== COG6 Conserved oligomeric Golgi complex subunit 6 in Chlorocebus sabaeus ==

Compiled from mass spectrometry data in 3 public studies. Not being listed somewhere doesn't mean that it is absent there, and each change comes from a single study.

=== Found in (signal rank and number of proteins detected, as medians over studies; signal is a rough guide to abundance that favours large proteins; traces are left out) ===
Vero E6 cells — no. 1900 of 6100 (1 study)
Vero E6 cells (Chlorocebus sabaeus with Severe acute respiratory syndrome coronavirus 2) — no. 2300 of 5300 (2 studies, 1900 to 2700)
COS-7 cells — no. 3800 of 7900 (1 study)